## Ixodes ricinus nymph midgut after two days of feeding compared with unfed [1-173 of 347]

Ixodes ricinus nymphs were allowed to feed on a host for two days and their midguts compared with those of unfed nymphs. Early in feeding the tick midgut epithelium grows and begins taking up blood, and a chitin-containing peritrophic matrix forms around the gut contents. Many proteins are named only by homology from tick transcriptome sequences.

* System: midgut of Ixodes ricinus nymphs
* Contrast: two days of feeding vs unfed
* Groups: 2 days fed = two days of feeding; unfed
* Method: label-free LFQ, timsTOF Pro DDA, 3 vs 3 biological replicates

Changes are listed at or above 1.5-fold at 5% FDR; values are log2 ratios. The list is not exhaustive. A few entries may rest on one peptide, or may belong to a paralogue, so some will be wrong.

Of 752 proteins compared, 151 were higher and 196 lower in “2 days fed” than in “unfed”.

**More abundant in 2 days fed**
id	description	log2_fold_change	replicates_agreeing
V5I497	ATP-citrate synthase	+4.2	3/3
A0A0K8RNX9	Putative ml domain protein	+3.7	3/3
JAP70808.1	putative peritrophic membrane chitin binding protein	+3.5	3/3
V5IES6	Putative peritrophic membrane chitin binding protein	+3.4	3/3
JAP73916.1	putative ribosomal protein l31	+2.9	3/3
JAP74010.1	putative sorting nexin	+2.8	3/3
Irseq_811131	putative sorting nexin snx6/tfaf2 SAMPLES: mean_LFQ_UF_n-18, mean_LFQ_2D_n-21, mean_LFQ_FF_n-21, mean_LFQ_14AD_n-19, mean_LFQ_4wAD_n-19	+2.7	3/3
seqSigP-1195618		+2.7	3/3
A0A0K8RN83	Calreticulin	+2.7	3/3
A0A0K8RBC3	60S ribosomal protein L40	+2.6	3/3
V5HUE2	Putative sorting nexin isoform 1 protein	+2.6	3/3
JAP73987.1	putative ribosomal protein l36	+2.5	3/3
Irseq_956607		+2.4	3/3
V5HQC5	Putative vigilin	+2.3	3/3
V5IFH4	Putative heat shock protein 105 kDa	+2.3	3/3
A0A0K8RGG2	Heat shock protein 83	+2.3	3/3
JAP74551.1	putative cyclopropane fatty acid synthase, partial	+2.3	3/3
JAP72904.1	putative adenylate kinase	+2.3	3/3
JAP75195.1	putative secreted protein precursor	+2.3	3/3
A0A0K8R705	Putative elongation factor 1 beta/delta chain	+2.3	3/3
GST1	Heme-inducible glutathione S-transferase	+2.2	3/3
A0A090XD60	Alkaline phosphatase	+2.1	3/3
A0A0K8RCL8	Ribosomal protein L37	+2.1	3/3
A0A0K8RNR6	40S ribosomal protein S15	+2.1	3/3
JAP72989.1	putative asparaginyl peptidase, partial	+2.0	3/3
V5HTM7	Putative conserved secreted protein	+1.9	3/3
JAP70306.1	putative ribosomal protein l19, partial	+1.8	3/3
Irseq_698538		+1.8	3/3
V5ICT5	Putative conserved secreted protein	+1.8	3/3
V5I1X1	Putative 2-oxoglutarate dehydrogenase e1 subunit	+1.7	3/3
A0A147BMG4	Putative antigen b membrane protein	+1.7	3/3
A0A0K8R9F2	Translationally-controlled tumor protein homolog	+1.7	3/3
A0A0K8RHY9	40S ribosomal protein S12	+1.6	3/3
A0A0K8RFJ9	40S ribosomal protein S6	+1.6	3/3
A0A0K8R3S4	Protein disulfide-isomerase	+1.6	3/3
JAP73990.1	putative 60s ribosomal protein l24	+1.6	3/3
JAP69002.1	putative eukaryotic translation initiation factor 2 subunit 1	+1.5	3/3
V5I4H7	Putative catalytic domain of chitin deacetylase-like protein	+1.5	3/3
A0A0K8R9U9	Peptidyl-prolyl cis-trans isomerase	+1.5	3/3
V5H3S3	Putative 60s ribosomal protein l23	+1.5	3/3
A0A0K8RB01	Ribosomal protein L19	+1.4	3/3
V5IER4	40S ribosomal protein S9	+1.4	3/3
A0A0K8RKW5	60S ribosomal protein L13	+1.4	3/3
V5HHG8	40S ribosomal protein S30	+1.4	3/3

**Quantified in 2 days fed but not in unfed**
gene_or_accession	protein	replicates_detected
seqSigP-949932	putative mucin - signalP detected SAMPLES: mean_LFQ_2D_n-25, mean_LFQ_FF_n-24, mean_LFQ_14AD_n-18	3/3
JAB75804.1	putative animal-type fatty acid synthase	3/3
V5H1L6	Putative catalytic domain of chitin deacetylase-like protein	3/3
JAB70365.1	putative peritrophic membrane chitin binding protein	3/3
V5HC21	Putative reeler	3/3
JAP74720.1	putative ml domain protein, partial	3/3
Irseq_1010730	putative mucin SAMPLES: mean_LFQ_2D_n-20, mean_LFQ_FF_n-22, mean_LFQ_14AD_n-22, mean_LFQ_4wAD_n-22	3/3
A0A147BTW1	Putative secreted protein	3/3
V5GYZ7	3'-phosphoadenosine-5'-phosphosulfate synthase	3/3
V5H0Y2	Putative epithelial chloride channel protein	3/3
V5HNG5	Putative reeler	3/3
Irseq_748897	putative fatty acid desaturase - 4 predicted membrane helices SAMPLES: mean_LFQ_2D_n-20	3/3
JAP74816.1	putative catalytically inactive chitinase-like lectin	3/3
JAP74561.1	putative 28s ribosomal protein s36 mitochondrial, partial	3/3
JAP71935.1	putative long-chain acyl-coa synthetase amp-forming, partial	3/3
V5HWY1	Putative secreted protein	3/3
Irseq_909218	putative carbonic anhydrase SAMPLES: mean_LFQ_2D_n-19, mean_LFQ_FF_n-19	3/3
V5HD18	Putative secreted protein	3/3
JAP74446.1	putative peritrophic membrane chitin binding protein, partial	3/3
V5GYB9	Putative glutathione s-transferase mu 1	3/3
Irseq_578800	putative multiple coagulation factor deficiency 2-like protein SAMPLES: mean_LFQ_2D_n-19, mean_LFQ_FF_n-18	3/3
A0A090XE89	Putative secreted protein	3/3
V5IFM3	Putative granulin	3/3
A4GTA7	Cathepsin B-like cysteine protease form 1	3/3
Irseq_983598	putative lipid storage - 13 OH-glycosylation sites - 13 NetOglyc sites SAMPLES: mean_LFQ_2D_n-19, mean_LFQ_FF_n-20	3/3
Irseq_809768	putative actin-binding protein coronin SAMPLES: mean_LFQ_2D_n-19, mean_LFQ_FF_n-18	3/3
A0A090XD06	Putative cathepsin b-like cysteine protease form 1	3/3
A0A0K8RG60	Putative tetratricopeptide repeat protein 1	3/3
V5IC75	Putative reticulocalbin calumenin dna supercoiling factor	3/3
A0A0K8R8U3	DUF3456 domain-containing protein	3/3
A0A0K8RJ59	Tubulin beta chain	3/3
A0A0K8R4S2	Protein disulfide-isomerase	3/3
seqSigP-1056263	putative glycosyl hydrolase - probable fragment - signalP detected SAMPLES: mean_LFQ_2D_n-18, mean_LFQ_FF_n-19, mean_LFQ_14AD_n-19, mean_LFQ_4wAD_n-19	3/3
Irseq_1174567	putative 26s proteasome regulatory complex SAMPLES: mean_LFQ_2D_n-18	3/3
V5H2D9	Putative calcium ion binding protein	3/3
JAP72087.1	putative dsrna-activated protein kinase inhibitor p58, partial	3/3
JAP70340.1	putative alpha tubulin, partial	3/3
Irseq_994433	putative xin actin-binding repeat-containing protein 2 SAMPLES: mean_LFQ_2D_n-18, mean_LFQ_FF_n-19	3/3
A0A0K8RFW7	Putative secreted stromal cell-derived factor 2	3/3
V5HX25	Cytidine deaminase	3/3
Irseq_847674	putative sulfotransferase SAMPLES: mean_LFQ_2D_n-18, mean_LFQ_FF_n-17	3/3
A0A0K8RE68	Putative acyl-coa-binding protein	3/3

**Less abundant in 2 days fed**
id	description	log2_fold_change	replicates_agreeing
A0A0K8RM58	tRNA selenocysteine 1-associated protein 1	-5.9	3/3
A0A0K8RQW7	Uncharacterized protein	-4.9	3/3
seqSigP-862953	putative cysteine proteinase - signalP detected SAMPLES: mean_LFQ_UF_n-20, mean_LFQ_2D_n-16, mean_LFQ_FF_n-20, mean_LFQ_14AD_n-16, mean_LFQ_4wAD_n-18	-4.4	2/2
seqSigP-636763	putative cytotoxin - signalP detected SAMPLES: mean_LFQ_UF_n-23, mean_LFQ_2D_n-19, mean_LFQ_FF_n-19, mean_LFQ_14AD_n-23, mean_LFQ_4wAD_n-22	-4.4	3/3
Q7YXK5	Preprodefensin	-3.5	3/3
A0A147BW46	Putative salivary kunitz domain protein	-3.5	3/3
Irseq_798526	putative manganese superoxide dismutase ixodes ricinus SAMPLES: mean_LFQ_UF_n-20, mean_LFQ_2D_n-16	-3.2	2/2
A0A6B0UQY0	Uncharacterized protein	-3.2	3/3
Irseq_638533	putative neural cell adhesion molecule l1 - probable fragment SAMPLES: mean_LFQ_UF_n-22, mean_LFQ_2D_n-19	-3.1	3/3
Irseq_741641	putative protein - signalP detected - 3 predicted membrane helices SAMPLES: mean_LFQ_UF_n-20, mean_LFQ_2D_n-17	-3.0	2/2
V5HI29	Putative ankyrin	-2.8	3/3
V5HZA2	Putative splicing factor proline-and glutamine-rich	-2.7	3/3
Irseq_1028733	putative catalase pediculus us corporis catalase SAMPLES: mean_LFQ_UF_n-24, mean_LFQ_2D_n-22, mean_LFQ_FF_n-24, mean_LFQ_14AD_n-25, mean_LFQ_4wAD_n-25	-2.5	3/3
A0A6B0UWN3	Protein tyrosine phosphatase	-2.5	2/2
JAB74987.1	putative villin headpiece vhp domain-containing protein, partial	-2.3	2/2
V5ICX2	Putative nidogen	-2.3	3/3
Irseq_699730		-2.2	3/3
A0A147BVM6	Sodium/potassium-transporting ATPase subunit alpha	-2.2	3/3
A0A0K8RA47	Ferritin	-2.2	3/3
V5HXT3	Putative cuticle protein 64	-2.2	3/3
JAP71915.1	putative nucleoside diphosphate-sugar hydrolase of the mutt nudix family	-2.0	3/3
V5GX27	Putative cell-matrix adhesion	-2.0	3/3
Irseq_974164		-2.0	2/2
A0A6B0US26	Putative microplusin	-2.0	3/3
JAP71077.1	putative 3-ketoacyl-coa thiolase mitochondrial	-2.0	3/3
A0A6B0VFF1	Putative adhesion-type protein	-1.9	2/2
A0A6B0VG42	Putative netrin axonal chemotropic factor	-1.9	3/3
JAP72047.1	putative rho guanine nucleotide exchange factor cdep	-1.9	3/3
Irseq_914913	Histone H4	-1.9	3/3
JAP69104.1	putative cytosol aminopeptidase, partial	-1.8	3/3
JAP70165.1	putative m20 domain-containing peptidase	-1.8	3/3
A0A6B0VFB5	Putative ca2+-binding actin-bundling protein	-1.8	3/3
seqSigP-940756	Conserved secreted protein precursor SAMPLES: mean_LFQ_UF_n-21, mean_LFQ_2D_n-20, mean_LFQ_FF_n-18	-1.8	3/3
V5HJY9	Putative substrate adhesion-dependent cell spreading	-1.8	3/3
Irseq_934919	putative laminin - signalP detected SAMPLES: mean_LFQ_UF_n-22, mean_LFQ_2D_n-21, mean_LFQ_FF_n-21, mean_LFQ_14AD_n-20, mean_LFQ_4wAD_n-19	-1.7	3/3
A0A0K8RJ68	Putative medium-chain acyl-coa dehydrogenase	-1.7	3/3
V5H3J1	Putative secreted protein	-1.7	3/3
V5HQX6	Putative splicing factor proline-and glutamine-rich	-1.6	2/2
Irseq_678162	putative aconitase/aconitase aconitase superfamily SAMPLES: mean_LFQ_UF_n-20, mean_LFQ_2D_n-18, mean_LFQ_FF_n-20, mean_LFQ_14AD_n-20, mean_LFQ_4wAD_n-20	-1.5	3/3
JAP73252.1	putative profilin binds actin monomers	-1.5	3/3
Irseq_973033	putative annexin - 13 OH-glycosylation sites - 13 NetOglyc sites SAMPLES: mean_LFQ_UF_n-18, mean_LFQ_2D_n-17, mean_LFQ_FF_n-18, mean_LFQ_4wAD_n-18	-1.5	2/2
JAP75317.1	putative ubiquitin c-terminal hydrolase uchl1	-1.4	2/2
V5H088	Putative sulfotransferase	-1.4	3/3

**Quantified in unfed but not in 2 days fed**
id	protein	replicates_detected
A0A0K8RJK0	Putative deoxyhypusine synthase	3/3
JAP70335.1	putative secreted salivary gland peptide	3/3
JAP72958.1	putative methyltransferase	3/3
V5IGM5	Putative tick cistatins 1	3/3
seqSigP-622581	Hypothetical secreted protein SAMPLES: mean_LFQ_UF_n-20	3/3
V5HPS8	Putative actin-binding lim zn-finger protein limatin involved in axon guidance	3/3
V5HYR3	Putative prohibitins and stomatins of the pid superfamily	3/3
V5GJN1	Putative vitellogenin-2	3/3
Irseq_666776	putative glutathione s-transferase SAMPLES: mean_LFQ_UF_n-20, mean_LFQ_FF_n-17, mean_LFQ_14AD_n-19, mean_LFQ_4wAD_n-20	3/3
seqSigP-1056692	putative vitellogenin-1 - signalP detected SAMPLES: mean_LFQ_UF_n-19, mean_LFQ_FF_n-21, mean_LFQ_14AD_n-22, mean_LFQ_4wAD_n-23	3/3
Irseq_1038083	putative protein - signalP detected SAMPLES: mean_LFQ_UF_n-19, mean_LFQ_14AD_n-19, mean_LFQ_4wAD_n-20	3/3
V5HFD4	Putative serine protease-like protein	3/3
seqSigP-700143	putative microplusin preprotein ixodes ricinus - signalP detected SAMPLES: mean_LFQ_UF_n-19	3/3
JAP74331.1	putative neural cell adhesion molecule l1, partial	3/3
A0A0K8RP08	Putative cuticular protein	3/3
A0A0K8RFP6	Putative diacetyl reductase/l-xylulose reductase	3/3
A0A0K8RPZ8	Putative antigen 5 protein	3/3
JAB75675.1	putative spectrin beta chain	3/3
A0A0K8RH26	Putative basic tail protein	3/3
V5GM17	Putative secreted protein	3/3
JAP73105.1	putative histone 2a	3/3
seqSigP-1049489	putative cytotoxin - signalP detected SAMPLES: mean_LFQ_UF_n-19	3/3
V5HNY8	Putative mam domain protein	3/3
JAP74937.1	putative cystatin-2 precursor, partial	3/3
Irseq_1243509	putative cystathionine beta-lyases/cystathionine gamma-synthase SAMPLES: mean_LFQ_UF_n-19, mean_LFQ_FF_n-21, mean_LFQ_14AD_n-20, mean_LFQ_4wAD_n-20	3/3
Irseq_968584	putative acetyl-coa hydrolase SAMPLES: mean_LFQ_UF_n-19, mean_LFQ_FF_n-17, mean_LFQ_14AD_n-17, mean_LFQ_4wAD_n-19	3/3
Irseq_958027	putative nad+ adp-ribosyltransferase - probable fragment SAMPLES: mean_LFQ_UF_n-19, mean_LFQ_FF_n-16	3/3
JAP69179.1	putative conserved plasma membrane protein, partial	3/3
A0A147BLE5	urocanate hydratase	3/3
A0A147BGY7	Putative lamin b receptor	3/3
V5HX67	Secretory carrier-associated membrane protein	3/3
A0A0K8R6Z2	Putative enoyl-coa hydratase/isomerase	3/3
V5GNQ9	Putative ml domain-containing protein	3/3
JAP70560.1	putative cell adhesion molecule, partial	3/3
A0A0K8RPB1	IDP	3/3
A0A0K8RMQ6	Putative gamma-interferon inducible lysosomal thiol reductase	3/3
Irseq_1033263		3/3
JAP71407.1	putative sorbin and sh3 domain-containing protein, partial	3/3
JAP71131.1	putative synaptic vesicle membrane protein vat-1 log-like isoform x1	3/3
A0A0K8RMJ2	Putative til domain protein	3/3
JAP73014.1	putative glycogen phosphorylase	3/3
JAP74045.1	putative p8 nuclear protein	3/3
Irseq_896004	Conserved plasma membrane protein SAMPLES: mean_LFQ_UF_n-18, mean_LFQ_FF_n-19, mean_LFQ_14AD_n-18	3/3
A0A131Y8P5	Uncharacterized protein	3/3

Peritrophic membrane chitin-binding proteins, mucins and a chitin deacetylase-like protein rise or appear only in feeding ticks, consistent with peritrophic matrix formation, and several ribosomal proteins, ATP-citrate synthase and fatty acid synthase increase alongside them. The antimicrobial peptide preprodefensin falls 11.6-fold and microplusin 4-fold, and vitellogenins were not detected after two days of feeding. A heme-inducible glutathione S-transferase, linked to handling heme from the blood meal, rises 4.5-fold.